## Rattus norvegicus Pacs1 (Phosphofurin acidic cluster sorting protein 1) [O88588]

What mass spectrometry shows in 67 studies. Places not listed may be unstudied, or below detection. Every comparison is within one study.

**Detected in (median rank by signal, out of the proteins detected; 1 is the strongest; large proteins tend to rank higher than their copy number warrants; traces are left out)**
- lateral septum  rank 260 of 3800 (1 study)
- cerebellum molecular layer  rank 510 of 5100 (1 study)
- frontal cortex  rank 570 of 5800 (2 studies, 550 to 600)
- neurointermediate lobe of pituitary  rank 680 of 7400 (2 studies, 580 to 780)
- spermatids  rank 520 of 4200 (1 study)
- medial amygdala  rank 540 of 4500 (1 study)
- spermatocytes  rank 570 of 4300 (1 study)
- cerebellar white matter  rank 690 of 4900 (1 study)
- medial prefrontal cortex  rank 710 of 4500 (1 study)
- hippocampus  rank 710 of 4200 (10 studies, middle half 630 to 870)
- nucleus accumbens  rank 920 of 5900 (2 studies, 750 to 1100)
- Sertoli cells  rank 810 of 4400 (1 study)
- neocortex  rank 710 of 3300 (1 study)
- cortical neurons  rank 960 of 4700 (1 study)
- cerebral cortex  rank 890 of 3900 (1 study)
- right atrium  rank 1100 of 5700 (1 study)
- right ventricle  rank 1100 of 5300 (1 study)
- left ventricle  rank 1200 of 5400 (1 study)
- brain  rank 910 of 3200 (9 studies, middle half 730 to 980)
- left atrium  rank 1200 of 5600 (1 study)
- blood  rank 640 of 1400 (1 study)
- primitive heart tube  rank 1500 of 7100 (1 study)
- spinal dorsal horn  rank 740 of 1700 (1 study)
- heart primordium  rank 1700 of 7200 (1 study)
- INS-1 832/13 cells  rank 1100 of 3200 (1 study)
- submandibular gland  rank 1400 of 4700 (1 study)
- visual cortex  rank 1000 of 1900 (1 study)
- spinal cord  rank 1700 of 5500 (4 studies, 850 to 2300)
- PC12 cells  rank 1300 of 2900 (2 studies, 790 to 1700)
- INS-1E cells  rank 2500 of 10000 (1 study)
- INS-1 cells  rank 1900 of 5000 (1 study)
- spleen  rank 1400 of 2600 (1 study)
- cultured neuronal cells  rank 2200 of 6300 (1 study)
- testis  rank 1500 of 2900 (3 studies, 1300 to 1900)
- trigeminal ganglion  rank 2000 of 4800 (1 study)
- heart  rank 2500 of 6400 (3 studies, 1400 to 2700)
- lung  rank 2300 of 5100 (3 studies, 1400 to 2400)
- cardiomyocytes  rank 2600 of 5500 (1 study)
- R28 cells  rank 2300 of 4200 (1 study)
- glomerulus  rank 2800 of 6200 (1 study)
- kidney tubules  rank 2800 of 5900 (1 study)
- oligodendrocyte precursor cells  rank 2200 of 3400 (1 study)
- kidney  rank 3000 of 6200 (4 studies, 1900 to 3400)
- heart left ventricle  rank 2500 of 3900 (1 study)
- atrial cardiomyocytes  rank 2700 of 4400 (1 study)
- astrocytes  rank 2400 of 3700 (1 study)
- NR8383 cells  rank 3600 of 6000 (1 study)
- bone marrow mesenchymal stromal cells  rank 4500 of 7300 (1 study)

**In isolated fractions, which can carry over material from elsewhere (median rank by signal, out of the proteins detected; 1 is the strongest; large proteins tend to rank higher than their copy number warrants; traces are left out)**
- cultured neurons, membranes  rank 220 of 2300 (1 study)
- frontal cortex, synaptosomes  rank 530 of 6700 (1 study)
- hippocampus, synaptosomes  rank 480 of 2100 (1 study)
- brain, synaptic vesicles  rank 600 of 3200 (1 study)
- hippocampus, synaptoneurosomes  rank 760 of 3800 (1 study)
- INS-1E cells, cytoplasm  rank 1200 of 6800 (1 study)

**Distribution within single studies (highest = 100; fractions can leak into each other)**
- brain 100, testis 29, lung 19, spleen 17, down to kidney 11
- testis 100, lung 73, kidney 40
- fractions of INS-1E cells: cytoplasm 100, whole 33, membranes 13, nucleus 5

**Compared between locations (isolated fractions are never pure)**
- synaptic vesicle fraction vs synaptosome fraction [Rattus norvegicus brain]: 9.8× lower (n=3)
- brain vs liver [Rattus norvegicus]: quantified only in brain (n=3)
- cytoplasm vs total lysate [Rattus norvegicus INS-1E cells]: 2.3× higher (n=3)
- membrane fraction vs total lysate [Rattus norvegicus INS-1E cells]: 3× lower (n=3)
- nucleus vs total lysate [Rattus norvegicus INS-1E cells]: 7.1× lower (n=3)
- liver vs brain [Rattus norvegicus]: quantified only in brain (n=8, technical repeats)
- lung vs kidney [Rattus norvegicus]: 1.7× higher (n=4)
- testis vs liver, both fresh frozen [Rattus norvegicus]: quantified only in testis frozen (n=4)
- testis vs kidney [Rattus norvegicus]: 2.6× higher (n=4)

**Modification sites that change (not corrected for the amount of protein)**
- S532 phosphorylation (O88588): hyperosmotic stress vs untreated [differentiated rat L6 myotubes]: 2.4× lower (n=3)